Cavia porcellus Synpo2, synaptopodin-2

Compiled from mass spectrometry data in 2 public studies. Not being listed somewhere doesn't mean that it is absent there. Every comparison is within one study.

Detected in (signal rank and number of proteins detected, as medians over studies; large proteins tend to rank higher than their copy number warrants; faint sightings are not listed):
  choroid	no. 580 of 6700 (1 study)
  sclera	no. 1000 of 6100 (1 study)

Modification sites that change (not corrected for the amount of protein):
  S1051 phosphorylation (XP_003476844.1): left ventricle free wall of guinea pig hearts | aortic constriction plus isoproterenol heart failure vs sham control | 1.4-fold higher (n=4)
  S1053 phosphorylation (XP_003476844.1): left ventricle free wall of guinea pig hearts | aortic constriction plus isoproterenol heart failure vs sham control | 1.4-fold higher (n=4)
  S1062 phosphorylation (XP_003476844.1): left ventricle free wall of guinea pig hearts | aortic constriction plus isoproterenol heart failure vs sham control | 1.4-fold higher (n=4)
  S783 phosphorylation (XP_003476844.1): left ventricle free wall of guinea pig hearts | aortic constriction plus isoproterenol heart failure vs sham control | 1.4-fold higher (n=4)